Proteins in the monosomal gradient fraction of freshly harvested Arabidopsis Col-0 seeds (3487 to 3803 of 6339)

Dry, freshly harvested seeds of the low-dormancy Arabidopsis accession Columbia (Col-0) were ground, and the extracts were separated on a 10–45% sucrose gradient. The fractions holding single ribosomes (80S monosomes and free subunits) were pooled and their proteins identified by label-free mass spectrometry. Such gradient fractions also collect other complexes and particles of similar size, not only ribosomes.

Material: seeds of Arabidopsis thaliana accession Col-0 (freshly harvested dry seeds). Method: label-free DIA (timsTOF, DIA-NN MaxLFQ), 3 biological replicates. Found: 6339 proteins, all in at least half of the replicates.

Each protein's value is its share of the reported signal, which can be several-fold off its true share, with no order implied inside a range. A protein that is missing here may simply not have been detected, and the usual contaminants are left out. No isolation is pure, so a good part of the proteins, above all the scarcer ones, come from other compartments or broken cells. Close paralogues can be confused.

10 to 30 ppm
gene	accession	protein_name	usual_location
4CL1	Q42524	4-coumarate--CoA ligase 1	
ABCB25	Q9LVM1	ABC transporter B family member 25, mitochondrial	mitochondrion
AKR4C10	Q84TF0	Aldo-keto reductase family 4 member C10	
ALG11	Q9XEE9	GDP-Man:Man(3)GlcNAc(2)-PP-Dol alpha-1,2-mannosyltransferase	endoplasmic reticulum
ALIS2	Q67YS6	Putative ALA-interacting subunit 2	membrane
AMI1	Q9FR37	Amidase 1	cytoplasm and nucleus
APUM3/APUM2/APUM1	Q9ZW02	Pumilio homolog 3	cytoplasm
APUM4	Q9SS47	Pumilio homolog 4	cytoplasm
APY2	Q9SPM5	Apyrase 2	Golgi and membrane
At1g06470	Q8H184	Probable sugar phosphate/phosphate translocator At1g06470	membrane
At1g07360	Q9LNV5	Zinc finger CCCH domain-containing protein 4	
At1g08700	O64668	Presenilin-like protein At1g08700	endoplasmic reticulum and Golgi
At1g12930	F4HNZ9	ARM repeat superfamily protein	
At1g19540	Q29PX7	At1g19540	
At1g20970	F4HWC3	Calponin-like domain protein	
At1g24050	Q8L466	At1g24050/T23E23_11	
At1g26460	Q9FZD1	Pentatricopeptide repeat-containing protein At1g26460, mitochondrial	mitochondrion
At1g29060	Q8L9S0	Bet1-like protein At1g29060	Golgi and endoplasmic reticulum
At1g29980	Q9C8S1	Uncharacterized protein T1P2.9	
At1g56140	C0LGH3	Probable LRR receptor-like serine/threonine-protein kinase At1g56140	membrane
At1g60970	Q940S5	Coatomer subunit zeta-1	cytoplasm and Golgi
At1g61730	Q9SYA9	Probable transcription factor At1g61730	
At1g64890	Q9XIQ7	Probable folate-biopterin transporter 7	membrane
At1g65220	Q93ZY6	ARM repeat superfamily protein	
At1g66530	Q9C713	Arginine--tRNA ligase, cytoplasmic	cytoplasm and cytosol
At1g69340	Q94JV1	Appr-1-p processing enzyme family protein	
At1g71170	Q9C991	Probable 3-hydroxyisobutyrate dehydrogenase-like 2, mitochondrial	mitochondrion
At1g73240	Q8LAF4	Nucleoporin protein Ndc1-Nup protein	
At1g78800	F4IBV4	Alpha-1,3/1,6-mannosyltransferase ALG2	
At2g03690	Q9ZPR0	Ubiquinone biosynthesis protein COQ4 homolog, mitochondrial	mitochondrion
At2g32600	O80897	At2g32600/T26B15.16	
At2g37050	F4IPZ3	Leucine-rich repeat protein kinase family protein	
At2g39580	A0A1P8B0L2	Zinc finger C3H1 domain protein	
At2g43200	Q9ZW75	Probable methyltransferase PMT19	endoplasmic reticulum
At3g01380	A0A1I9LQ21	GPI ethanolamine phosphate transferase 1	
At3g04480	F4J3Q1	Diphthine--ammonia ligase	
At3g07300	B3H7H1	Translation initiation factor eIF2B subunit beta	
At3g07690	Q9S785	Glycerol-3-phosphate dehydrogenase [NAD(+)] At3g07690, cytosolic	cytoplasm
At3g10250	Q940M5	AT3G10250 protein	
At3g15710	Q9LW08	signal peptidase I	
At3g18350	Q9LS55	Heat-inducible transcription repressor (DUF639)	
At3g22980	F4J2T9	Elongation factor-like 1	
At3g33530	F4JCM7	Transducin family protein / WD-40 repeat family protein	
At3g52390	F4J6X3	TatD related DNase	
At3g59780	F4J9G2	Rhodanese/Cell cycle control phosphatase superfamily protein	
At4g04200	F4JGB4	Signal peptidase complex subunit 2	
At4g04320	Q7Y1Z8	Malonyl-CoA decarboxylase family protein	
At4g11270	Q9SUT4	Transducin/WD40 repeat-like superfamily protein	
At4g12230	Q9STI8	Maspardin	
At4g13730	Q9SVN9	Ypt/Rab-GAP domain of gyp1p superfamily protein	
At4g22360	Q93YR5	SWIB complex BAF60b domain-containing protein	
At4g27020	Q9SZ41	AT4g27020/F10M23_360	
At4g28706	F4JM15	PfkB-like carbohydrate kinase family protein	
At4g30220	Q9SUM2	Probable small nuclear ribonucleoprotein F	nucleus
At4g36750	O23207	Probable NAD(P)H dehydrogenase (quinone) FQR1-like 2	cell membrane
At4g38790	Q8LD89	ER lumen protein retaining receptor family protein	
At4g39840	Q9SMR9	Cell wall integrity/stress response component-like protein	
At5g02050	Q9LZM6	At5g02050	
At5g04060	Q9LZA4	Probable methyltransferase PMT7	Golgi
At5g11770	Q42577	NADH dehydrogenase [ubiquinone] iron-sulfur protein 7, mitochondrial	mitochondrion
At5g12190	Q9FMP4	Splicing factor 3B subunit 6-like protein	nucleus
At5g14170	Q9FMT4	SWI/SNF complex component SNF12 homolog	nucleus
At5g18630	Q6DBI3	Alpha/beta-Hydrolases superfamily protein	
At5g18760	Q1H5A5	At5g18760	
At5g19370	Q93WI0	Rhodanese-like/PpiC domain-containing protein 12, chloroplastic	plastid and chloroplast
At5g24460	Q9FGE4	RING-H2 zinc finger protein	
At5g28220	F4K725	ER membrane protein complex subunit 2	
At5g41770	F4JZX8	Crooked neck protein, putative / cell cycle protein	
At5g47540	Q9FGK3	Putative MO25-like protein At5g47540	
At5g49210	Q945P2	AT5g49210/K21P3_8	
ATG3	Q0WWQ1	Autophagy-related protein 3	cytoplasm
ATG6	Q9M367	Beclin-1-like protein	cytoplasm and cytoskeleton
ATG8B	Q9XEB5	Autophagy-related protein 8b	cytoplasmic vesicle and autophagosome membrane
ATSEC23E	F4J462	Protein transport protein SEC23	
B''ALPHA	Q9XGR4	Serine/threonine protein phosphatase 2A regulatory subunit B''alpha	
BAG5	O65373	BAG family molecular chaperone regulator 5, mitochondrial	mitochondrion
BAG7	Q9LVA0	BAG family molecular chaperone regulator 7	endoplasmic reticulum
BAM1	Q9LIR6	Beta-amylase 1, chloroplastic	plastid and chloroplast
BCA5	Q94CE3	Beta carbonic anhydrase 5, chloroplastic	plastid and chloroplast
BCAT3	Q9M401	Branched-chain-amino-acid aminotransferase 3, chloroplastic	plastid and chloroplast
BCHC2	F4IG73	BEACH domain-containing protein C2	
BGAL9	Q9SCV3	Beta-galactosidase 9	secreted and extracellular space
C50	Q8GUN6	Chaperone protein dnaJ 50	endoplasmic reticulum
C7A10.170	O23167	At4g37190	
ChlADR2	Q9SQR2	NADPH-dependent aldehyde reductase 2, chloroplastic	plastid and chloroplast
CLH2	Q9M7I7	Chlorophyllase-2	cytoplasm and cytosol
COAE	Q9ZQH0	Dephospho-CoA kinase	peroxisome
COG5	Q9C9V9	Conserved oligomeric Golgi complex subunit 5	Golgi
COG6	Q6NMI3	Conserved oligomeric Golgi complex subunit 6	Golgi
CRWN1	F4HRT5	Protein CROWDED NUCLEI 1	nucleus and nucleoplasm
CSN5A	Q8LAZ7	COP9 signalosome complex subunit 5a	cytoplasm and nucleus
CuAOzeta	Q8L866	Amine oxidase [copper-containing] zeta, peroxisomal	peroxisome
CYP71B6	O65787	Cytochrome P450 71B6	membrane
CYP72A15	Q9LUC5	Cytochrome P450 72A15	membrane
CYSD2	Q9SXS7	Bifunctional L-3-cyanoalanine synthase/cysteine synthase D2	cytoplasm
DEGP5	Q9SEL7	Protease Do-like 5, chloroplastic	plastid and chloroplast
DHDPS1	Q9LZX6	4-hydroxy-tetrahydrodipicolinate synthase 1, chloroplastic	plastid and chloroplast
DIN4	Q9LDY2	2-oxoisovalerate dehydrogenase subunit beta 2, mitochondrial	mitochondrion
DL3860C	Q1JPP0	Adenylyl cyclase	
DL4720W	Q66GR2	At4g17370	
DPE1	Q9LV91	4-alpha-glucanotransferase DPE1, chloroplastic/amyloplastic	plastid and chloroplast
ECT2	Q9LJE5	YTH domain-containing protein ECT2	cytoplasm and nucleus
ELC	Q9LHG8	Protein ELC	early endosome and late endosome
EMB1796	Q9M3A8	Pentatricopeptide repeat-containing protein At3g49240, mitochondrial	mitochondrion
EMB2768	Q9M876	Tyrosine--tRNA ligase, chloroplastic/mitochondrial	plastid and chloroplast
EMB2799	Q8VZB1	NAD(P)-binding Rossmann-fold superfamily protein	
ENDO1	Q9SXA6	Endonuclease 1	
ERDJ2B	F4JIN3	DnaJ protein ERDJ2B	endoplasmic reticulum
F11F8_28	Q9SF34	Alpha/beta-Hydrolases superfamily protein	
F18P9_110	Q9M1L0	AT3g42950/F18P9_110	
FAAH	Q7XJJ7	Fatty acid amide hydrolase	endoplasmic reticulum and cell membrane
FKBP16-4	Q9SR70	Peptidyl-prolyl cis-trans isomerase FKBP16-4, chloroplastic	plastid and chloroplast
FKBP65	Q9FJL3	Peptidyl-prolyl cis-trans isomerase FKBP65	cytoplasm and nucleus
GCL1	Q9FJN7	LanC-like protein GCL1	
GEM	Q8S8F8	GLABRA2 expression modulator	
GFT1	Q84L08	GDP-fucose transporter 1	Golgi
GMD1	Q9SNY3	GDP-mannose 4,6 dehydratase 1	
GPC1	Q9FJB4	Glycerophosphocholine acyltransferase 1	membrane
GPP2	Q8VZP1	(DL)-glycerol-3-phosphatase 2	cytoplasm
GSTL2	Q9M2W2	Glutathione S-transferase L2, chloroplastic	plastid and chloroplast
GT14	Q84R16	Probable xyloglucan galactosyltransferase GT14	Golgi
HAL3A	Q9SWE5	Phosphopantothenoylcysteine decarboxylase	
HEME1	Q93ZB6	Uroporphyrinogen decarboxylase 1, chloroplastic	plastid and chloroplast
HOP1	Q9LNB6	Hsp70-Hsp90 organizing protein 1	cytoplasm and nucleus
IMK2	Q9SCT4	Probably inactive leucine-rich repeat receptor-like protein kinase IMK2	cell membrane
IQD29	A0A1P8B0B7	Protein IQ-DOMAIN 29	nucleus and cytoplasm
ISA3	Q9M0S5	Isoamylase 3, chloroplastic	plastid and chloroplast
KELP	O65155	RNA polymerase II transcriptional coactivator KELP	nucleus
KPHMT1	O82357	3-methyl-2-oxobutanoate hydroxymethyltransferase 1, mitochondrial	mitochondrion
LIP4	Q9FXB6	GDSL esterase/lipase LIP-4	secreted
LON1	P93655	Lon protease homolog 1, mitochondrial	mitochondrion
LOX2	P38418	Lipoxygenase 2, chloroplastic	plastid and chloroplast
LPEAT1	Q8L7R3	Lysophospholipid acyltransferase LPEAT1	endoplasmic reticulum
LRX3	Q9T0K5	Leucine-rich repeat extensin-like protein 3	secreted and cell wall
LWD2/LWD1	Q38960	WD repeat-containing protein LWD2	
MAH20.14	Q9FNN0	Calcium-binding EF hand family protein	
MAN5	Q9M0H6	Mannan endo-1,4-beta-mannosidase 5	secreted
MDF20.5	Q9FM77	Isopentenyl-diphosphate delta-isomerase	
MFP1	Q9LW85	MAR-binding filament-like protein 1	plastid and chloroplast
MHK10.17	F4IN30	Alpha/beta-Hydrolases superfamily protein	
MORF9	Q9LPZ1	Multiple organellar RNA editing factor 9, chloroplastic	plastid and chloroplast
MPK4	Q39024	Mitogen-activated protein kinase 4	cytoplasm and nucleus
MRH10.11	Q1H5B1	At5g44000	
MS3	Q0WNZ5	5-methyltetrahydropteroyltriglutamate--homocysteine methyltransferase 3, chloroplastic	plastid and chloroplast
MSI1	O22467	Histone-binding protein MSI1	nucleus
MSRA1	Q9FKF7	Peptide methionine sulfoxide reductase A1	cytoplasm and cytosol
MTH12.2	Q8GW27	Very-long-chain (3R)-3-hydroxyacyl-CoA dehydratase	
MUD21.5	F4K250	Ran-binding protein in the microtubule-organising centre protein	
MUR1	P93031	GDP-mannose 4,6 dehydratase 2	
MYJ24.15	Q9FN44	Zinc finger, C3HC4 type (RING finger) family protein	
NAA25	F4KEY9	N-terminal acetyltransferase B complex auxiliary subunit NAA25	cytoplasm
NAD-ME2	Q8L7K9	NAD-dependent malic enzyme 2, mitochondrial	mitochondrion
NAT6	Q27GI3	Nucleobase-ascorbate transporter 6	membrane
ND1	P92558	NADH-ubiquinone oxidoreductase chain 1	mitochondrion
NF-YC11	Q9LHG0	At3g12480/MQC3.32	
NIFS1	O49543	Cysteine desulfurase, mitochondrial	mitochondrion
NRPE1	Q5D869	DNA-directed RNA polymerase V subunit 1	nucleus and nucleolus
NUCL1	Q9FVQ1	Nucleolin 1	nucleus and nucleolus
NUDT2	Q94B74	Nudix hydrolase 2	
NUP107	Q8L748	Nuclear pore complex protein NUP107	nucleus and nuclear pore complex
OFUT14	Q501D6	O-fucosyltransferase 14	membrane
OFUT36	Q9FK30	O-fucosyltransferase 36	membrane
ORG4	Q8VY85	OBP3-responsive protein 4 (ORG4)	
PDX2	Q8LAD0	Probable pyridoxal 5'-phosphate synthase subunit PDX2	cytoplasm
PGLP2	Q8GWU0	Phosphoglycolate phosphatase 2	
PGPS1	O80952	CDP-diacylglycerol--glycerol-3-phosphate 3-phosphatidyltransferase 1, chloroplastic/mitochondrial	plastid and chloroplast
PHB1	O49460	Prohibitin-1, mitochondrial	mitochondrion
PME64	Q8L7Q7	Probable pectinesterase/pectinesterase inhibitor 64	membrane
PNC1	Q9MA90	Peroxisomal adenine nucleotide carrier 1	peroxisome
PNC2	Q8VZS0	Peroxisomal adenine nucleotide carrier 2	peroxisome
PP2A5	O04951	Serine/threonine-protein phosphatase PP2A-5 catalytic subunit	cytoplasm and cytosol
PRMT11	Q9SU94	Protein arginine N-methyltransferase 1.1	nucleus and cytoplasm
PRMT14	A3KPF2	Probable histone-arginine methyltransferase 1.4	nucleus and cytoplasm
PSD	Q7PC79	Exportin-T	nucleus and cytoplasm
PSL4	Q9FM96	Glucosidase 2 subunit beta	endoplasmic reticulum
PTI11	Q8H1G6	PTI1-like tyrosine-protein kinase 1	cell membrane
QCT	Q84WV9	Glutaminyl-peptide cyclotransferase	endoplasmic reticulum
QRT3	O49432	Polygalacturonase QRT3	secreted and cell wall
REP	Q8LLD4	Rab escort protein 1	cytoplasm
RH21	P93008	DEAD-box ATP-dependent RNA helicase 21	cytoplasm and nucleus
RING1A	Q9FKW0	Putative E3 ubiquitin-protein ligase RING1a	nucleus
RPL27A	Q9SKX8	Large ribosomal subunit protein eL27z	
RPN8B	Q9C774	26S proteasome non-ATPase regulatory subunit 7 homolog B	
RPS16-2	Q9LTS6	Small ribosomal subunit protein bS16m/bS16c	mitochondrion and plastid
RS2Z32	Q9FYB7	Serine/arginine-rich splicing factor RS2Z32	nucleus
RS2Z33	Q8VYA5	Serine/arginine-rich splicing factor RS2Z33	nucleus
SAC1	Q7XZU3	Phosphatidylinositol-3-phosphatase SAC1	vacuole and Golgi
SBT1.6	O49607	Subtilisin-like protease SBT1.6	
SCC3	O82265	Sister-chromatid cohesion protein 3	nucleus and chromosome
SCL5	Q8H125	Scarecrow-like protein 5	nucleus
SG1	Q9LS48	protein SLOW GREEN 1, chloroplastic	plastid and chloroplast
SH3P1	Q9C865	SH3 domain-containing protein 1	cytoplasmic vesicle and clathrin-coated vesicle
SKS17	Q8LPS9	AT5g66920/MUD21_18	
SOT15	Q8L5A7	Cytosolic sulfotransferase 15	cytoplasm
SSL3	Q8VWF6	Protein STRICTOSIDINE SYNTHASE-LIKE 3	vacuole
SSL6	Q9SD05	Protein STRICTOSIDINE SYNTHASE-LIKE 6	vacuole
STA1	Q9ZT71	Protein STABILIZED1	nucleus and cajal body
STL1	O22943	Probable glycosyltransferase STELLO1	Golgi
SUFE1	Q84W65	SufE-like protein 1, chloroplastic/mitochondrial	plastid and chloroplast
SUR1	Q9SIV0	S-alkyl-thiohydroximate lyase SUR1	
SWI3D	Q8VY05	SWI/SNF complex subunit SWI3D	nucleus
SYP21	Q39233	Syntaxin-21	prevacuolar compartment membrane
SYP41	O65359	Tlg2p-like protein a	Golgi
T17J13.200	Q9M1Q0	RING-type E3 ubiquitin transferase	
T1B9.16	Q8W4D7	GPI transamidase component PIG-S-like protein	
TBL12	Q9FGE9	Protein trichome birefringence-like 12	membrane
TDX	Q8VWG7	TPR repeat-containing thioredoxin TDX	
THY-1	Q05762	Bifunctional dihydrofolate reductase-thymidylate synthase 1	
TML	Q9FKM4	At5g57460	
TPS1	Q9SYM4	Alpha,alpha-trehalose-phosphate synthase [UDP-forming] 1	vacuole and secreted
TRAPPC12	O65669	Tetratricopeptide repeat (TPR)-like superfamily protein	
TRAPPC2	F4HTY0	SNARE-like superfamily protein	
TRAPPC5	Q9FGU1	Trafficking protein particle complex subunit	
TRPA1	O22765	Tryptophan synthase alpha chain	cytoplasm
TRX2	Q38879	Thioredoxin H2	cytoplasm and mitochondrion
UBC36	Q9FZ48	Ubiquitin-conjugating enzyme E2 36	
UGT73C3	Q9ZQ96	UDP-glycosyltransferase 73C3	
UGT74B1	O48676	UDP-glycosyltransferase 74B1	
UKL2	Q9LK34	Uridine/cytidine kinase UKL1, chloroplastic	plastid and chloroplast
VPS15	Q9M0E5	Serine/threonine-protein kinase VPS15	cytoplasm and Golgi
VPS18	F4IDS7	Vacuolar sorting protein 18	endosome membrane and vacuole
VSP3	Q9M0F5	Acid phosphatase-like protein	
XCT	Q8H110	Protein XAP5 CIRCADIAN TIMEKEEPER	nucleus
XPD	Q8W4M7	General transcription and DNA repair factor IIH helicase subunit XPD	nucleus
YSL7	Q9SHY2	Probable metal-nicotianamine transporter YSL7	membrane
ZCW7	Q9SLT8	ZCW7	
ZW10	O48626	Centromere/kinetochore protein zw10 homolog	cytoplasm and cytoskeleton

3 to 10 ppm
gene	protein_id	description	usual_location
AGD9	Q9FIQ0	Probable ADP-ribosylation factor GTPase-activating protein AGD9	
AHL13	Q940I0	AT-hook motif nuclear-localized protein 13	nucleus
At1g11820	O65399	Glucan endo-1,3-beta-glucosidase 1	cell membrane
At1g16790	Q6NQG3	At1g16790	
At1g67420	A0A1P8ASM6	Zn-dependent exopeptidases superfamily protein	
At2g04940	Q9SI32	Phospholipid scramblase	
At2g17972	Q8S8K0	Expressed protein	
At2g28310	Q56Y17	Trimethylguanosine synthase (DUF707)	
At2g34310	O80780	Expressed protein	
At2g37020	A0A178W0K0	Translin family protein	
At2g43780	A0A1P8AZ61	Cytochrome oxidase assembly protein	
At3g01800	Q6NQM0	Ribosome-recycling factor, chloroplastic	
At3g19870	Q9LT22	AP-5 complex subunit beta-like protein	
At3g45770	Q8LCU7	Enoyl-[acyl-carrier-protein] reductase, mitochondrial	mitochondrion
At3g47300	Q9STZ2	SelT-like protein	
At4g08350	Q9STN3	Putative transcription elongation factor SPT5 homolog 1	nucleus
At4g08520	Q8H1F4	Coatomer subunit zeta-3	cytoplasm and Golgi
At4g16765	A1A6I8	2-oxoglutarate (2OG) and Fe(II)-dependent oxygenase superfamily protein	
At4g32930	F4JVV4	Uncharacterized protein	
At5g16210	Q8VYW7	AT5g16210/T21H19_130	
At5g16730	Q9LFE4	WEB family protein At5g16730, chloroplastic	plastid and chloroplast
At5g17000	Q93Z72	2-alkenal reductase [NAD(P)(+)]	
At5g27820	Q8LDK5	At5g27820	
At5g42100	Q9FHX5	Glucan endo-1,3-beta-glucosidase 10	cell membrane and cell junction
At5g63260	Q5RJC5	Zinc finger CCCH domain-containing protein 67	nucleus
ATG7	Q94CD5	Ubiquitin-like modifier-activating enzyme atg7	
ATSYTF	Q93ZM0	AT3g18370/MYF24_8	
B'THETA	Q8LF36	Serine/threonine protein phosphatase 2A 57 kDa regulatory subunit B' theta isoform	cytoplasm and cytosol
BRR2C	Q9FNQ1	DExH-box ATP-dependent RNA helicase DExH14	nucleus
CARK1	Q9LUT0	Receptor-like cytoplasmic kinase 1	cytoplasm and cytosol
CCS	Q9LD47	Copper chaperone for superoxide dismutase, chloroplastic/cytosolic	plastid and chloroplast
CHR11	Q8RWY3	ISWI chromatin-remodeling complex ATPase CHR11	nucleus
CJD1	Q93WG3	Protein CHLOROPLAST J-LIKE DOMAIN 1, chloroplastic	plastid and chloroplast
COG7	Q9FGN0	Conserved oligomeric Golgi complex subunit 7	Golgi
CPL2	Q5YDB5	RNA polymerase II C-terminal domain phosphatase-like 2	nucleus and cytoplasm
CYP26-2	F4HTT6	Peptidyl-prolyl cis-trans isomerase CYP26-2, chloroplastic	plastid and chloroplast
DL3140C	F4JUM8	Pentatricopeptide repeat (PPR) superfamily protein	
DL3925W	Q6NM52	60S ribosome subunit biogenesis protein NIP7 homolog	
DOGL2	Q9SN45	Protein DOG1-like 2	
DSP4	Q9FEB5	Phosphoglucan phosphatase DSP4, chloroplastic	plastid and chloroplast
ELM1	Q93YN4	Mitochondrial fission protein ELM1	mitochondrion
F1P2.180	Q9SN75	Phosphatidate cytidylyltransferase, mitochondrial	
GA2	Q9SAK2	Ent-kaur-16-ene synthase, chloroplastic	plastid and chloroplast
IMB4	Q8W498	ARM repeat superfamily protein	
IMPA9	F4KF65	Importin subunit alpha-9	nucleus
IRX9H	Q9SXC4	Probable beta-1,4-xylosyltransferase IRX9H	Golgi
KEA2	O65272	K(+) efflux antiporter 2, chloroplastic	plastid and chloroplast
LETM2	F4IBH5	Mitochondrial proton/calcium exchanger protein	
LYK5	O22808	Protein LYK5	cell membrane
MAEA	Q9M2V9	Protein MAEA homolog	cytoplasm
MDC12.25	Q8VZP2	C2H2-like zinc finger protein	
MGP4	Q9M146	UDP-D-xylose:L-fucose alpha-1,3-D-xylosyltransferase MGP4	Golgi
MJI6.21	Q9LHK9	Cofactor-independent phosphoglycerate mutase	
MKD15.20	Q9FMW7	AT5g23340/MKD15_20	
MXC9.20	Q6NQD2	At5g12240	
NIT4	P46011	Bifunctional nitrilase/nitrile hydratase NIT4	cell membrane
NUDT19	Q94A82	Nudix hydrolase 19, chloroplastic	plastid and chloroplast
NUP85	Q8RXH2	Nuclear pore complex protein NUP85	nucleus and nuclear pore complex
OXR3	Q9FNI2	Similarity to unknown protein	
P5CSA	P54887	Delta-1-pyrroline-5-carboxylate synthase A	
PAI2	Q42527	N-(5'-phosphoribosyl)anthranilate isomerase 2, chloroplastic	plastid and chloroplast
PAP12	Q8LAP6	Probable plastid-lipid-associated protein 12, chloroplastic	plastid and chloroplast
PAT13	Q94C49	Probable protein S-acyltransferase 13	cell membrane and cytoplasmic vesicle membrane
PEX7	Q9XF57	Peroxisome biogenesis protein 7	cytoplasm and cytosol
PGM1	O04499	2,3-bisphosphoglycerate-independent phosphoglycerate mutase 1	cytoplasm
PME44	Q9SMY7	Probable pectinesterase/pectinesterase inhibitor 44	secreted and cell wall
PME6	O49298	Probable pectinesterase/pectinesterase inhibitor 6	secreted and cell wall
PP4R2L	Q8VY58	Serine/threonine-protein phosphatase 4 regulatory subunit-like protein	
PPA2	P21216	Soluble inorganic pyrophosphatase 2	cytoplasm
PSB33	Q9C9I7	Rieske (2Fe-2S) domain-containing protein	
PSS1	F4HXY7	CDP-diacylglycerol--serine O-phosphatidyltransferase 1	endoplasmic reticulum and nucleus
PTAC2	Q9S7Q2	Pentatricopeptide repeat-containing protein At1g74850, chloroplastic	plastid and chloroplast
PUMY	Q84K35	Pseudouridine-5'-phosphate glycosidase	peroxisome
RABA4B	Q9SMQ6	Ras-related protein RABA4b	early endosome membrane and Golgi
RICE2	Q9FNG3	Protein RISC-INTERACTING CLEARING 3'-5' EXORIBONUCLEASE 2	cytoplasm
RIQ1	Q9SD79	Wiskott-aldrich syndrome family protein, putative (DUF1118)	
RNU1	Q42404	U1 small nuclear ribonucleoprotein 70 kDa	nucleus and nucleoplasm
RP2	Q9MAC9	Pyruvate, phosphate dikinase regulatory protein 2	cytoplasm
rpoC1	P56763	DNA-directed RNA polymerase subunit beta'	plastid and chloroplast
SCPL45	Q93Y09	Serine carboxypeptidase-like 45	secreted
SE	Q9ZVD0	Serrate RNA effector molecule	nucleus
STP1	P23586	Sugar transport protein 1	cell membrane
SYT4	A0JJX5	Synaptotagmin-4	membrane
TBL18	Q8VYS5	Protein trichome birefringence-like 18	membrane
TIC62	Q8H0U5	Protein TIC 62, chloroplastic	plastid and chloroplast
TOL5	Q9FFQ0	TOM1-like protein 5	cytoplasm and membrane
TPST	Q3EDG5	Protein-tyrosine sulfotransferase	Golgi
TUBA1	P11139	Tubulin alpha-1 chain	cytoplasm and cytoskeleton
UBP18	Q67XW5	Ubiquitin carboxyl-terminal hydrolase 18	membrane
XI-I	Q0WPU1	Myosin-15	cytoplasm and nucleus